Protein changes as mouse embryonic stem cells become epiblast-like cells [1-251 of 1005]

Wild-type mouse J1 embryonic stem cells grown in the naive state with 2i and LIF were compared with the same cells after 48 hours of differentiation into epiblast-like cells with FGF2 and Activin A. This transition models the move from the pre-implantation to the early post-implantation epiblast. Genome-wide DNA methylation rises during this transition.

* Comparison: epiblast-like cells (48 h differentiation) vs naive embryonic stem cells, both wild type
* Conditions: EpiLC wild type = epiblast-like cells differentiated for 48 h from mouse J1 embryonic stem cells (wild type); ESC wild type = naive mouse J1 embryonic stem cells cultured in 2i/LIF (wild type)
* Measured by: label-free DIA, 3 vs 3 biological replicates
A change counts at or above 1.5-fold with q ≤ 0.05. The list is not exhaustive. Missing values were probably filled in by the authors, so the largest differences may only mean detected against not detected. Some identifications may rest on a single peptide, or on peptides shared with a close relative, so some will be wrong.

Of 4790 proteins tested, 437 were higher and 568 lower in “EpiLC wild type” than in “ESC wild type”.

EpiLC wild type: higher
Gene,Accession,Protein,Fold change,Replicates agreeing
Dnmt3a,O88508,DNA (cytosine-5)-methyltransferase 3A,40×,3/3
Sall2,Q9QX96,Sal-like protein 2,34×,3/3
S100a6,P14069,Protein S100-A6,29×,3/3
Ca2,P00920,Carbonic anhydrase 2,16×,3/3
Fbxw9,F8VPX2,F-box/WD repeat-containing protein 9,15×,3/3
Otx2,P80206,Homeobox protein OTX2,12×,3/3
Chuk,Q60680,Inhibitor of nuclear factor kappa-B kinase subunit alpha,12×,3/3
Pttg1,Q9CQJ7,Securin,10×,3/3
Vrtn,Q3SYK4,Vertnin,9.4×,3/3
Itga3,Q62470,Integrin alpha-3,8.7×,3/3
Psmb10,O35955,Proteasome subunit beta type-10,8.6×,3/3
Plcg2,Q8CIH5,"1-phosphatidylinositol 4,5-bisphosphate phosphodiesterase gamma-2",7.7×,3/3
Bclaf3,A2AG58,BCLAF1 and THRAP3 family member 3,7.5×,3/3
Zyx,Q62523,Zyxin,6.8×,3/3
Ina,P46660,Alpha-internexin,6.7×,3/3
Mkln1,O89050,Muskelin,6.6×,3/3
Aurka,P97477,Aurora kinase A,6.5×,3/3
H2bc1,P70696,Histone H2B type 1-A,6.4×,3/3
Sox3,P53784,Transcription factor SOX-3,6.4×,3/3
Stag2,O35638,Cohesin subunit SA-2,6.3×,3/3
Lef1,P27782,Lymphoid enhancer-binding factor 1,6.3×,3/3
Pten,O08586,"Phosphatidylinositol 3,4,5-trisphosphate 3-phosphatase and dual-specificity protein phosphatase PTEN",6.1×,3/3
Zdhhc13,Q9CWU2,Palmitoyltransferase ZDHHC13,6×,3/3
Bst2,Q8R2Q8,Bone marrow stromal antigen 2,5.7×,3/3
Endog,O08600,"Endonuclease G, mitochondrial",5.7×,3/3
Crabp2,P22935,Cellular retinoic acid-binding protein 2,5.6×,3/3
Soat1,Q61263,Sterol O-acyltransferase 1,5.6×,3/3
Limd2,Q8BGB5,LIM domain-containing protein 2,5.6×,3/3
Hmgcs1,Q8JZK9,"Hydroxymethylglutaryl-CoA synthase, cytoplasmic",5.5×,3/3
Isyna1,Q9JHU9,Inositol-3-phosphate synthase 1,5.4×,3/3
H2-K1/H2-D1,P01901,"H-2 class I histocompatibility antigen, K-B alpha chain",5.2×,3/3
Tpm2,P58774,Tropomyosin beta chain,5.1×,3/3
Ube2t,Q9CQ37,Ubiquitin-conjugating enzyme E2 T,5×,3/3
Acsl4,Q9QUJ7,Long-chain-fatty-acid--CoA ligase 4,5×,3/3
Ca4,Q64444,Carbonic anhydrase 4,5×,3/3
Mt2,P02798,Metallothionein-2,5×,3/3
Lrp2,A2ARV4,Low-density lipoprotein receptor-related protein 2,4.8×,3/3
Slc38a4,Q8R1S9,Sodium-coupled neutral amino acid transporter 4,4.7×,3/3
Sptbn2,Q68FG2,Spectrin beta chain,4.6×,3/3
Emb,P21995,Embigin,4.6×,3/3
Bcar1,Q61140,Breast cancer anti-estrogen resistance protein 1,4.5×,3/3
Wdr73,Q9CWR1,Integrator complex assembly factor WDR73,4.5×,3/3
Mt1,P02802,Metallothionein-1,4.5×,3/3
Lin28b,Q45KJ6,Protein lin-28 homolog B,4.5×,3/3
Pimreg,Q8BFY7,Protein PIMREG,4.5×,3/3
Ube2s,Q921J4,Ubiquitin-conjugating enzyme E2 S,4.4×,3/3
Pdlim7,Q3TJD7,PDZ and LIM domain protein 7,4.4×,3/3
Rhox5,P52651,Homeobox protein Rhox5,4.4×,3/3
Spen,Q62504,Msx2-interacting protein,4.3×,3/3
Tpp2,Q64514,Tripeptidyl-peptidase 2,4.2×,3/3
Epcam,Q99JW5,Epithelial cell adhesion molecule,4.1×,3/3
Rhpn2,Q8BWR8,Rhophilin-2,4.1×,3/3
Gsto1,O09131,Glutathione S-transferase omega-1,4.1×,3/3
Prdx6,O08709,Peroxiredoxin-6,4.1×,3/3
Crip2,Q9DCT8,Cysteine-rich protein 2,4×,3/3
Naprt,Q8CC86,Nicotinate phosphoribosyltransferase,4×,3/3
Spty2d1,Q68FG3,Protein SPT2 homolog,4×,3/3
Pea15,Q62048,Astrocytic phosphoprotein PEA-15,4×,3/3
Rps6ka6,Q7TPS0,Ribosomal protein S6 kinase alpha-6,4×,3/3
Cnn2,Q08093,Calponin-2,3.9×,3/3
Shroom3,Q9QXN0,Protein Shroom3,3.9×,3/3
Dbn1,Q9QXS6,Drebrin,3.8×,3/3
Cdc20,Q9JJ66,Cell division cycle protein 20 homolog,3.8×,3/3
Rpp25l,Q99JH1,Ribonuclease P protein subunit p25-like protein,3.8×,3/3
Grb7,Q03160,Growth factor receptor-bound protein 7,3.8×,3/3
Fabp5,Q05816,Fatty acid-binding protein 5,3.8×,3/3
Grb10,Q60760,Growth factor receptor-bound protein 10,3.6×,3/3
Sec24d,Q6NXL1,"SEC24 homolog D, COPII coat complex component",3.5×,3/3
Enpp3,Q6DYE8,Ectonucleotide pyrophosphatase/phosphodiesterase family member 3,3.5×,3/3
Slc16a3,P57787,Monocarboxylate transporter 4,3.5×,3/3
Eef1akmt1,Q9CY45,EEF1A lysine methyltransferase 1,3.5×,3/3
Uqcc6,Q8BTC1,Ubiquinol-cytochrome c reductase complex assembly factor 6,3.4×,3/3
Adk,P55264,Adenosine kinase,3.4×,3/3
Tusc3,Q8BTV1,Dolichyl-diphosphooligosaccharide--protein glycosyltransferase subunit TUSC3,3.3×,3/3
Mapk7,Q9WVS8,Mitogen-activated protein kinase 7,3.3×,3/3
Znf467,Q8JZL0,Zinc finger protein 467,3.3×,3/3
Znrd2,P56873,Protein ZNRD2,3.2×,3/3
Clk1,P22518,Dual specificity protein kinase CLK1,3.2×,3/3
Nr2c2ap,Q3TV70,Nuclear receptor 2C2-associated protein,3.2×,3/3
Hpcal1,P62748,Hippocalcin-like protein 1,3.2×,3/3
Gja1,P23242,Gap junction alpha-1 protein,3.1×,3/3
Zcchc3,Q8BPK2,Zinc finger CCHC domain-containing protein 3,3.1×,3/3
Timm21,Q8CCM6,Mitochondrial import inner membrane translocase subunit Tim21,3.1×,3/3
Mvd,Q99JF5,Diphosphomevalonate decarboxylase,3.1×,3/3
Znf326,O88291,DBIRD complex subunit ZNF326,3.1×,3/3
Igfbp2,P47877,Insulin-like growth factor-binding protein 2,3.1×,3/3
Q91WD4,Q91WD4,UPF0415 protein C7orf25 homolog,3.1×,3/3
Ifrd1,P19182,Interferon-related developmental regulator 1,3.1×,3/3
Dnmt3b,Q3KR45,DNA (cytosine-5)-methyltransferase 3B,3×,3/3
Ift22,Q9DAI2,Intraflagellar transport protein 22 homolog,3×,3/3
Grhl2,Q8K5C0,Grainyhead-like protein 2 homolog,3×,3/3
Prps2,Q9CS42,Ribose-phosphate pyrophosphokinase 2,3×,3/3
Glul,P15105,Glutamine synthetase,2.9×,3/3
H1-6,Q07133,Histone H1t,2.9×,3/3
Zfp185,A2BI37,Zinc finger protein 185,2.9×,3/3
Irgm1,Q60766,Immunity-related GTPase family M protein 1,2.9×,3/3
Ccdc174,Q3U155,Coiled-coil domain-containing protein 174,2.8×,3/3
Dut,Q9CQ43,Deoxyuridine 5'-triphosphate nucleotidohydrolase,2.8×,3/3
Shroom2,A2ALU4,Protein Shroom2,2.8×,3/3
Pmf1,Q9CPV5,Polyamine-modulated factor 1,2.8×,3/3
Snap47,Q8R570,Synaptosomal-associated protein 47,2.8×,3/3
Incenp,Q9WU62,Inner centromere protein,2.7×,3/3
Polr2m,Q6P6I6,DNA-directed RNA polymerase II subunit GRINL1A,2.7×,3/3
AU018091,E9PWS4,Expressed sequence AU018091,2.7×,3/3
P3h2,Q8CG71,Prolyl 3-hydroxylase 2,2.7×,3/3
Ska3,Q8C263,SKA complex subunit 3,2.6×,3/3
Utf1,Q6J1H4,Undifferentiated embryonic cell transcription factor 1,2.6×,3/3
Pfkm,P47857,"ATP-dependent 6-phosphofructokinase, muscle type",2.6×,3/3
Cgnl1,Q6AW69,Cingulin-like protein 1,2.6×,3/3
Zfp292,Q9Z2U2,Zinc finger protein 292,2.6×,3/3
Basp1,Q91XV3,Brain acid soluble protein 1,2.6×,3/3
Utp14b,Q6EJB6,U3 small nucleolar RNA-associated protein 14 homolog B,2.6×,3/3
Lancl2,Q9JJK2,LanC-like protein 2,2.6×,3/3
Acaca,Q5SWU9,Acetyl-CoA carboxylase 1,2.6×,3/3
Ube2g1,P62254,Ubiquitin-conjugating enzyme E2 G1,2.6×,3/3
Foxd3,Q61060,Forkhead box protein D3,2.6×,3/3
Eif3k,Q9DBZ5,Eukaryotic translation initiation factor 3 subunit K,2.6×,3/3
Septin6,Q9R1T4,Septin-6,2.5×,3/3
Map1b,P14873,Microtubule-associated protein 1B,2.5×,3/3
Cfap44,E9Q5M6,Cilia- and flagella-associated protein 44,2.5×,3/3
Nherf1,P70441,Na(+)/H(+) exchange regulatory cofactor NHE-RF1,2.5×,3/3
Flnc,Q8VHX6,Filamin-C,2.5×,3/3
Fasn,P19096,Fatty acid synthase,2.5×,3/3
Zic3,Q62521,Zinc finger protein ZIC 3,2.5×,3/3
Tp53bp1,P70399,TP53-binding protein 1,2.5×,3/3

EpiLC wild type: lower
Gene,Accession,Protein,Fold change,Replicates agreeing
Gjb3,P28231,Gap junction beta-3 protein,40×,3/3
Tcl1a,P56280,T-cell leukemia/lymphoma protein 1A,25×,3/3
Fbxo15,Q3TJW2,F-box only protein 15,21×,3/3
Phf10,Q9D8M7,PHD finger protein 10,17×,3/3
Fabp3,P11404,"Fatty acid-binding protein, heart",13×,3/3
Vps35l,Q8BWQ6,VPS35 endosomal protein-sorting factor-like,12×,3/3
Esrrb,Q61539,Steroid hormone receptor ERR2,11×,3/3
Ckmt1,P30275,"Creatine kinase U-type, mitochondrial",11×,3/3
Ndrg3,Q9QYF9,Protein NDRG3,11×,3/3
Timm22,Q9CQ85,Mitochondrial import inner membrane translocase subunit Tim22,10×,3/3
Pmel,Q60696,Melanocyte protein PMEL,10×,3/3
Bicral,Q8CHH5,BRD4-interacting chromatin-remodeling complex-associated protein-like,9.1×,3/3
Serpinb6c,W4VSP4,"Serine (or cysteine) peptidase inhibitor, clade B, member 6c",8.8×,3/3
Ndufb6,Q3UIU2,NADH dehydrogenase [ubiquinone] 1 beta subcomplex subunit 6,8.7×,3/3
Xaf1,Q5NBU8,XIAP-associated factor 1,8.6×,3/3
Glb1,P23780,Beta-galactosidase,8.5×,3/3
Eif4enif1,Q9EST3,Eukaryotic translation initiation factor 4E transporter,8.4×,3/3
Auh,Q9JLZ3,"Methylglutaconyl-CoA hydratase, mitochondrial",8.2×,3/3
Ptgr2,Q8VDQ1,Prostaglandin reductase 2,7.9×,3/3
Gadd45gip1,Q9CR59,Large ribosomal subunit protein mL64,7.8×,3/3
Myof,Q69ZN7,Myoferlin,7.5×,3/3
Exoc6b,A6H5Z3,Exocyst complex component 6B,6.9×,3/3
Acss1,Q99NB1,"Acetyl-coenzyme A synthetase 2-like, mitochondrial",6.8×,3/3
Cst3,P21460,Cystatin-C,6.8×,3/3
Smtnl2,Q8CI12,Smoothelin-like protein 2,6.7×,3/3
Cd81,P35762,CD81 antigen,6.6×,3/3
Slc2a3,P32037,"Solute carrier family 2, facilitated glucose transporter member 3",6.3×,3/3
Ttc39b,Q8BYY4,Tetratricopeptide repeat protein 39B,6.3×,3/3
Hexb,P20060,Beta-hexosaminidase subunit beta,6.3×,3/3
Ckb,Q04447,Creatine kinase B-type,6.1×,3/3
Stx16,Q8BVI5,Syntaxin-16,6.1×,3/3
Macroh2a1,Q9QZQ8,Core histone macro-H2A.1,5.9×,3/3
Ncam1,P13595,Neural cell adhesion molecule 1,5.9×,3/3
Morc1,Q9WVL5,MORC family CW-type zinc finger protein 1,5.9×,3/3
Ephx2,P34914,Bifunctional epoxide hydrolase 2,5.8×,3/3
Rpl10l,P86048,Large ribosomal subunit protein uL16-like,5.7×,3/3
Tet2,Q4JK59,Methylcytosine dioxygenase TET2,5.5×,3/3
Tdh,Q8K3F7,"L-threonine 3-dehydrogenase, mitochondrial",5.4×,3/3
Hmces,Q8R1M0,Abasic site processing protein HMCES,5.4×,3/3
Ifitm1,Q9D103,Interferon-induced transmembrane protein 1,5.4×,3/3
Alpl,P09242,"Alkaline phosphatase, tissue-nonspecific isozyme",5.3×,3/3
Ppt1,O88531,Palmitoyl-protein thioesterase 1,5.3×,3/3
Hspb8,Q9JK92,Heat shock protein beta-8,5.2×,3/3
Tigar,Q8BZA9,"Fructose-2,6-bisphosphatase TIGAR",5.1×,3/3
Cd9,P40240,CD9 antigen,5.1×,3/3
Mthfd1l,Q3V3R1,"Monofunctional C1-tetrahydrofolate synthase, mitochondrial",5.1×,3/3
Upp1,P52624,Uridine phosphorylase 1,5×,3/3
Calb2,Q08331,Calretinin,5×,3/3
Tead4,Q62296,Transcriptional enhancer factor TEF-3,5×,3/3
Susd2,Q9DBX3,Sushi domain-containing protein 2,5×,3/3
Cpt1a,P97742,"Carnitine O-palmitoyltransferase 1, liver isoform",4.9×,3/3
Gk,Q64516,Glycerol kinase,4.9×,3/3
Ttc13,A0A1L1SSC7,Tetratricopeptide repeat domain 13,4.7×,3/3
Arih2,Q9Z1K6,E3 ubiquitin-protein ligase ARIH2,4.6×,3/3
Ahnak,E9Q616,AHNAK nucleoprotein,4.5×,3/3
Tfcp2l1,Q3UNW5,Transcription factor CP2-like protein 1,4.5×,3/3
Rsbn1l,D3Z0K6,Round spermatid basic protein 1-like,4.4×,3/3
Jup,Q02257,Junction plakoglobin,4.4×,3/3
Vim,P20152,Vimentin,4.3×,3/3
Lrrc34,Q9DAM1,Leucine-rich repeat-containing protein 34,4.3×,3/3
Pcmtd1,P59913,Protein-L-isoaspartate O-methyltransferase domain-containing protein 1,4.3×,3/3
Ak4,Q9WUR9,"Adenylate kinase 4, mitochondrial",4.3×,3/3
Dnajc6,Q80TZ3,Auxilin,4.3×,3/3
Atp2a3,Q64518,Sarcoplasmic/endoplasmic reticulum calcium ATPase 3,4.3×,3/3
Psma8,Q9CWH6,Proteasome subunit alpha type-8,4.3×,3/3
Tbc1d10b,Q8BHL3,TBC1 domain family member 10B,4.2×,3/3
Lipt1,Q8VCM4,"Lipoyl amidotransferase LIPT1, mitochondrial",4.2×,3/3
Acot9,Q9R0X4,"Acyl-coenzyme A thioesterase 9, mitochondrial",4.2×,3/3
Slc44a1,Q6X893,Choline transporter-like protein 1,4.1×,3/3
Fn1,P11276,Fibronectin,4.1×,3/3
Aldh1l1,Q8R0Y6,Cytosolic 10-formyltetrahydrofolate dehydrogenase,4.1×,3/3
Fam25a,Q8CF02,Protein FAM25A,4×,3/3
Mov10,P23249,Putative helicase MOV-10,4×,3/3
Cdt1,Q8R4E9,DNA replication factor Cdt1,4×,3/3
Capn5,O08688,Calpain-5,4×,3/3
Wdr83,Q9DAJ4,WD repeat domain-containing protein 83,4×,3/3
Ddah1,Q9CWS0,"N(G),N(G)-dimethylarginine dimethylaminohydrolase 1",3.9×,3/3
Lgals3,P16110,Galectin-3,3.9×,3/3
Mtarc2,Q922Q1,Mitochondrial amidoxime reducing component 2,3.9×,3/3
Galk2,Q68FH4,N-acetylgalactosamine kinase,3.9×,3/3
Tle5,P63002,TLE family member 5,3.9×,3/3
Ephx1,Q9D379,Epoxide hydrolase 1,3.9×,3/3
Tead1,P30051,Transcriptional enhancer factor TEF-1,3.9×,3/3
Lap3,Q9CPY7,Cytosol aminopeptidase,3.8×,3/3
Rplp1,P47955,Large ribosomal subunit protein P1,3.8×,3/3
Kdm3a,Q6PCM1,Lysine-specific demethylase 3A,3.8×,3/3
Aldh1b1,Q9CZS1,"Aldehyde dehydrogenase X, mitochondrial",3.8×,3/3
Vkorc1l1,Q6TEK5,Vitamin K epoxide reductase complex subunit 1-like protein 1,3.7×,3/3
Gaa,P70699,Lysosomal alpha-glucosidase,3.7×,3/3
Uap1l1,Q3TW96,UDP-N-acetylhexosamine pyrophosphorylase-like protein 1,3.7×,3/3
Cep55,Q8BT07,Centrosomal protein of 55 kDa,3.6×,3/3
Nid2,O88322,Nidogen-2,3.6×,3/3
Phaf1,Q922R1,Phagosome assembly factor 1,3.6×,3/3
Gli2,Q0VGT2,Zinc finger protein GLI2,3.6×,3/3
Cask,O70589,Peripheral plasma membrane protein CASK,3.6×,3/3
Slc25a20,Q9Z2Z6,Mitochondrial carnitine/acylcarnitine carrier protein,3.5×,3/3
Amacr,O09174,Alpha-methylacyl-CoA racemase,3.5×,3/3
Mcam,Q8R2Y2,Cell surface glycoprotein MUC18,3.5×,3/3
Praf2,Q9JIG8,PRA1 family protein 2,3.5×,3/3
Knl1,Q66JQ7,Outer kinetochore KNL1 complex subunit KNL1,3.5×,3/3
Syap1,Q9D5V6,Synapse-associated protein 1,3.5×,3/3
Fnbp1,Q80TY0,Formin-binding protein 1,3.4×,3/3
Itpk1,Q8BYN3,Inositol-tetrakisphosphate 1-kinase,3.4×,3/3
Ddx59,Q9DBN9,Probable ATP-dependent RNA helicase DDX59,3.4×,3/3
Klc4,Q9DBS5,Kinesin light chain 4,3.4×,3/3
Septin9,Q80UG5,Septin-9,3.4×,3/3
Tex264,E9Q137,Testis-expressed protein 264 homolog,3.3×,3/3
Naga,Q9QWR8,Alpha-N-acetylgalactosaminidase,3.3×,3/3
S100a11,P50543,Protein S100-A11,3.3×,3/3
Rreb1,Q3UH06,Ras-responsive element-binding protein 1,3.3×,3/3
Ndrg1,Q62433,Protein NDRG1,3.3×,3/3
Pcgf6,Q99NA9,Polycomb group RING finger protein 6,3.3×,3/3
Mybl2,P48972,Myb-related protein B,3.3×,3/3
S100a13,P97352,Protein S100-A13,3.3×,3/3
Mrps7,Q80X85,Small ribosomal subunit protein uS7m,3.3×,3/3
Chchd1,Q9CQA6,Small ribosomal subunit protein mS37,3.3×,3/3
Acot13,Q9CQR4,Acyl-coenzyme A thioesterase 13,3.3×,3/3
Idh2,P54071,"Isocitrate dehydrogenase [NADP], mitochondrial",3.2×,3/3
Plekhg5,Q66T02,Pleckstrin homology domain-containing family G member 5,3.2×,3/3
Asns,Q61024,Asparagine synthetase [glutamine-hydrolyzing],3.2×,3/3
Kank2,Q8BX02,KN motif and ankyrin repeat domain-containing protein 2,3.2×,3/3
Tstd3,Q9D0B5,Thiosulfate sulfurtransferase/rhodanese-like domain-containing protein 3,3.2×,3/3
Echdc2,Q3TLP5,"Enoyl-CoA hydratase domain-containing protein 2, mitochondrial",3.2×,3/3
Arid5b,Q8BM75,AT-rich interactive domain-containing protein 5B,3.2×,3/3
Hk1,P17710,Hexokinase-1,3.2×,3/3
Tm9sf4,Q8BH24,Transmembrane 9 superfamily member 4,3.2×,3/3

DNMT3A, the de novo DNA methyltransferase, rises most strongly, together with primed epiblast factors such as OTX2, SOX3, SALL2 and LEF1. Naive pluripotency markers including ESRRB, TCL1A and FBXO15 fall. The two states are also grown on different substrates and in different media, so some changes reflect culture conditions as well as cell identity.